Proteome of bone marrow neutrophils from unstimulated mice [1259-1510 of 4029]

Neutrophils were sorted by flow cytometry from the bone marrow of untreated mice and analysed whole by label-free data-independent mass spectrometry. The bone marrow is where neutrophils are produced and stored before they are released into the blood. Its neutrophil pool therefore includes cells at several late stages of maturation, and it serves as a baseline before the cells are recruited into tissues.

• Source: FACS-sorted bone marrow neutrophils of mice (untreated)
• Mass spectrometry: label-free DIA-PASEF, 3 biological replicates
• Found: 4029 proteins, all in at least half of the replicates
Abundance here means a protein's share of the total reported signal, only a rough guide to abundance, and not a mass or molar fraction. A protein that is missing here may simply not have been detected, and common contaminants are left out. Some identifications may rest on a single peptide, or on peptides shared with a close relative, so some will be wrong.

gene,share (ppm),detected in
Nars1,88,3/3
Ikzf1,88,3/3
Prpf6,88,3/3
Lnpep,88,3/3
Chmp1a,88,3/3
Psmb2,88,3/3
Hnrnpdl,88,3/3
Gart,87,3/3
Prkar1a,87,3/3
Lrrfip2,87,3/3
Was,87,3/3
Nr3c1,87,3/3
Snap29,87,3/3
Pfdn6,87,3/3
Mcm5,87,3/3
Plaur,86,3/3
Ddx1,86,3/3
Ano10,86,3/3
Tnfaip8,86,3/3
Ubr4,86,3/3
Nudc,86,3/3
Dnpep,86,3/3
Serpinh1,86,3/3
Impdh2,86,3/3
Spi1,86,3/3
Psmd3,86,3/3
Hpx,86,3/3
Suclg1,86,3/3
Bcl10,86,3/3
Erh,86,3/3
Cyp4f3,86,3/3
Krt18,86,3/3
Cebpe,86,3/3
Lnpk,85,3/3
Rbm17,85,3/3
Septin11,85,3/3
Snx27,85,3/3
Akr1a1,85,3/3
Tor1a,85,3/3
Hspb1,85,3/3
Rps23,85,3/3
Erlin2,85,3/3
Pfkp,85,3/3
Nmes1,85,3/3
Ppp6r1,84,3/3
Hide1,84,3/3
Vps26b,84,3/3
Sars1,84,3/3
Diaph1,84,3/3
Usp4,84,3/3
Psmd12,84,3/3
Mapkapk3,84,3/3
Oxsr1,84,3/3
Tmem33,84,3/3
Mat2b,84,3/3
Atp6v1g1,84,3/3
Prmt1,84,3/3
Pwp1,84,3/3
Luc7l3,83,3/3
Snx2,83,3/3
Dtymk,83,3/3
Ifitm2,83,3/3
Siglec12,83,3/3
Cad,83,3/3
Atxn2l,83,3/3
Lrrc25,83,3/3
Psma3,83,3/3
Syk,82,3/3
Hsd17b4,82,3/3
Eif5,82,3/3
Mthfd1,82,3/3
Itsn2,82,3/3
Ide,82,3/3
Dhrs1,82,3/3
Prps1,82,3/3
Dnase2,82,3/3
Myadm,82,3/3
Ehd2,82,3/3
Psmd9,82,3/3
H1-0,82,3/3
Slc25a4,82,3/3
Prkab1,82,3/3
Impa2,82,3/3
Stat5b,81,3/3
Tcerg1,81,3/3
Inpp5d,81,3/3
Scamp2,81,3/3
Cyc1,81,3/3
Psme2,81,3/3
Arhgef6,81,3/3
Rasgrp2,81,3/3
Ssu72,81,3/3
Stxbp5,81,3/3
Rdh12,81,3/3
Snx3,80,3/3
Sin3a,80,3/3
Ftl1,80,3/3
Tomm70,80,3/3
Ddx46,80,3/3
Nfu1,80,3/3
Ptk2b,80,3/3
Atxn10,80,3/3
Itm2b,80,3/3
Copg2,80,3/3
Pfdn5,80,3/3
Tnpo1,80,3/3
Stag2,80,3/3
Cyth4,80,3/3
Ppid,80,3/3
Sh3gl1,80,3/3
Itprip,80,3/3
Selplg,80,3/3
Syngr2,80,3/3
Ly75,79,3/3
Dnaja1,79,3/3
Pdap1,79,3/3
Lrch4,79,3/3
Csnk2b,79,3/3
Cyb5r3,79,3/3
Ppp1cc,79,3/3
Sod2,79,3/3
Prpf40a,79,3/3
Chdh,79,3/3
Lonp1,79,3/3
Ufd1,79,3/3
Fcn2,79,3/3
Rap1gap2,79,3/3
Gabarapl2/Gabarapl1/Gabarap,79,2/3
Vrk3,79,3/3
Slc25a20,79,3/3
Bud31,78,3/3
Wdr6,78,3/3
Adissp,78,3/3
Kif1c,78,3/3
Vkorc1,78,3/3
Hspa4l,78,3/3
Abcd1,78,3/3
Crebrf,78,3/3
Ceacam1,78,3/3
Stt3a,78,3/3
Nop58,78,3/3
Vamp3,77,3/3
Arg2,77,3/3
Dcps,77,3/3
Nasp,77,3/3
Dsp,77,3/3
Fkbp1a,77,3/3
Itch,77,3/3
Golga7,77,3/3
Apoe,77,3/3
Clptm1,77,3/3
Prorsd1,77,3/3
Rpa3,76,3/3
Eif3f,76,3/3
Slc3a2,76,3/3
Hgs,76,3/3
Got1,76,3/3
Rab8a,76,3/3
Srsf5,76,3/3
Mcm6,76,3/3
Cdc37,76,3/3
Eif4g1,76,3/3
Fmnl2,76,3/3
Derl1,76,3/3
Dnaja2,76,3/3
Apip,76,3/3
Dnajc8,76,3/3
Ilf2,76,3/3
Hip1r,76,3/3
Supt5h,76,3/3
Actr1a,76,3/3
Cluh,76,3/3
Cops2,75,3/3
Glrx3,75,3/3
Itgav,75,3/3
Mpc2,75,3/3
Psmd8,75,3/3
Tes,75,3/3
Pdcd10,75,3/3
Lcp2,75,3/3
Syne2,75,3/3
Prkar2b,75,3/3
Polr2c,75,3/3
Top2a,75,3/3
Cnot3,75,3/3
Nmral1,75,3/3
Tom1,75,3/3
Arf4,75,3/3
Mpp1,75,3/3
Babam1,75,3/3
M6pr,75,3/3
Xpo1,75,3/3
Echs1,74,3/3
Dlat,74,3/3
Tars1,74,3/3
Kdm1a,74,3/3
Nup54,74,3/3
Mcm3,74,3/3
Bid,74,3/3
Casp8,74,3/3
Sypl1,74,3/3
Pgm1,74,3/3
Ranbp2,74,3/3
Ppp1r21,74,3/3
Mtrex,74,3/3
Ppp2r2a,74,3/3
Arhgap30,74,3/3
Dok1,74,3/3
Dock5,74,3/3
Ecpas,73,3/3
Gtf2b,73,3/3
Stfa1,73,3/3
Pak3,73,3/3
Rab5a,73,3/3
Hnrnpll,73,3/3
Dhfr,73,3/3
Magt1,73,3/3
Nop56,73,3/3
Ap1b1,73,3/3
Ckap5,72,3/3
Mbd2,72,3/3
Abr,72,3/3
Chst12,72,3/3
Vti1b,72,3/3
Cacna1s,72,3/3
Rps17,72,3/3
Slc39a11,72,3/3
Chmp3,72,3/3
Rnaseh2c,72,3/3
Fgd3,72,3/3
Ddx19a,72,3/3
Ctsc,72,3/3
Upf1,72,3/3
Cttn,72,3/3
Unc13d,72,3/3
Olr1,72,3/3
Agfg2,71,2/3
Rab5if,71,3/3
Serpina3k,71,3/3
Tubb2a,71,3/3
H6pd,71,3/3
Ly6c2,71,3/3
Nbeal2,71,3/3
Trir,71,3/3
Cggbp1,71,3/3
Map1s,71,3/3
Vkorc1l1,71,3/3
Ap1g1,71,3/3
Kpna3,71,3/3
Nme1,71,3/3
Aars1,71,3/3
Fxr1,70,3/3